Small molecules identified in a blood orange flavoured soda

A commercial sparkling soft drink made with blood orange juice was extracted with ethanol and analysed by reversed-phase LC-MS/MS in positive ion mode. Compounds were named by matching fragmentation spectra to libraries.

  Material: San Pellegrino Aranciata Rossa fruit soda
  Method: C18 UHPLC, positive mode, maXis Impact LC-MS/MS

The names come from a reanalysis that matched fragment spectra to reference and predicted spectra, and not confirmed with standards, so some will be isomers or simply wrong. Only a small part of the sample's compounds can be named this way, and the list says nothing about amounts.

  6-Demethoxytangeretin
  Citric acid
  Feruloylputrescine
  Limonin
  N-Methyltyramine
  Phenylalanine
  Scutellarein tetramethyl ether
  Tetrahydroharman-3-carboxylic acid

The matches are typical of citrus: polymethoxylated flavones such as 6-demethoxytangeretin and scutellarein tetramethyl ether come from the peel, limonin is the bitter limonoid of oranges, and feruloylputrescine and N-methyltyramine are amines characteristic of orange juice. Citric acid may come both from the fruit and from added acidulant.